# Dual specificity mitogen-activated protein kinase kinase 2 (Map2k2) in Rattus norvegicus

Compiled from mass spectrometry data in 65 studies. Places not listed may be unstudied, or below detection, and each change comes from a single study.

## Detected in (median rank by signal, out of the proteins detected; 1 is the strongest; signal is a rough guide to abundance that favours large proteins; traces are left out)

  cultured neuronal cells — no. 580 of 6300 (1 study)
  cerebral cortex — no. 780 of 3900 (1 study)
  INS-1E cells — no. 1400 of 10000 (1 study)
  PC12 cells — no. 720 of 1900 (1 study)
  kidney tubules — no. 1400 of 5900 (1 study)
  cerebellar white matter — no. 1300 of 4900 (1 study)
  spermatids — no. 1300 of 4200 (1 study)
  spinal cord — no. 1500 of 5500 (4 studies, 340 to 3000)
  spermatocytes — no. 1300 of 4300 (1 study)
  trigeminal ganglion — no. 1400 of 4800 (1 study)
  skeletal muscle — no. 1200 of 3400 (1 study)
  C6 cells — no. 780 of 1300 (1 study)
  ovary — no. 1100 of 2400 (1 study)
  right ventricle — no. 1600 of 5300 (1 study)
  neurointermediate lobe of pituitary — no. 1900 of 7400 (2 studies, 1500 to 2300)
  kidney — no. 1600 of 5100 (5 studies, 1500 to 1900)
  left ventricle — no. 1700 of 5400 (1 study)
  right atrium — no. 1800 of 5700 (1 study)
  cerebellum molecular layer — no. 1700 of 5100 (1 study)
  left atrium — no. 1800 of 5600 (1 study)
  RCS cells — no. 1400 of 3400 (1 study)
  lung — no. 1700 of 5100 (3 studies, 1600 to 3700)
  primary hepatocytes — no. 1200 of 2200 (1 study)
  cortical neurons — no. 1500 of 3300 (2 studies, 1000 to 2000)
  liver — no. 1600 of 3500 (9 studies, middle half 1600 to 1900)
  urine — no. 1200 of 1900 (1 study)
  INS-1 cells — no. 2000 of 5000 (1 study)
  brain — no. 1700 of 3300 (6 studies, 800 to 2200)
  cardiac fibroblasts — no. 1600 of 2800 (1 study)
  testis — no. 1700 of 3100 (3 studies, 1400 to 1800)
  glomerulus — no. 2400 of 6200 (1 study)
  INS-1 832/13 cells — no. 1800 of 3200 (1 study)
  heart — no. 2100 of 4500 (6 studies, 1400 to 3300)
  medial amygdala — no. 2100 of 4500 (1 study)
  spleen — no. 1600 of 2600 (1 study)
  frontal cortex — no. 2600 of 5800 (2 studies, 2500 to 2700)
  bone marrow mesenchymal stromal cells — no. 3000 of 7300 (1 study)
  primitive heart tube — no. 3000 of 7100 (1 study)
  astrocytes — no. 2300 of 3700 (1 study)
  hippocampus — no. 2600 of 4800 (7 studies, 1600 to 3300)
  Sertoli cells — no. 2600 of 4400 (1 study)
  cardiomyocytes — no. 2500 of 4000 (3 studies, 1700 to 2700)
  NR8383 cells — no. 3200 of 6000 (1 study)
  heart primordium — no. 3600 of 7200 (1 study)
  nucleus accumbens — no. 3400 of 5900 (2 studies, 2900 to 3800)

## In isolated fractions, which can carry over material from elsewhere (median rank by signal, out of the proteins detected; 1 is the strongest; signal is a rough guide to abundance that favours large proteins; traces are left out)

  INS-1E cells, cytoplasm — no. 700 of 6800 (1 study)
  L6 myoblasts, membranes — no. 970 of 6200 (1 study)

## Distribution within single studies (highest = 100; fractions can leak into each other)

  fractions of INS-1E cells: cytoplasm 100, whole 31, nucleus 3, membranes 1

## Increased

  membrane-enriched fraction of rat L6 myoblast cell line differentiated into myotubes | 7-day myotubes vs undifferentiated myoblasts | 1.4× (n=3)

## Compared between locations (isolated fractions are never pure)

  Rattus norvegicus brain | synaptic vesicle fraction vs synaptosome fraction | 2.4× lower (n=3)
  Rattus norvegicus | brain vs liver | 3× higher (n=3)
  Rattus norvegicus INS-1E cells | cytoplasm vs total lysate | 2.4× higher (n=3)
  Rattus norvegicus INS-1E cells | membrane fraction vs total lysate | 27× lower (n=3)
  Rattus norvegicus INS-1E cells | nucleus vs total lysate | 9.7× lower (n=3)
  Rattus norvegicus | tubules vs glomeruli, after ex vivo perifusion | 2.9× higher (n=3)

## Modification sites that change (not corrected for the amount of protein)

  S306 phosphorylation (P36506): rat cardiac cells in an in vitro model of myocardial hypertrophy and fibrosis | myocardial hypertrophy and fibrosis model vs control | 1.9× higher (n=3)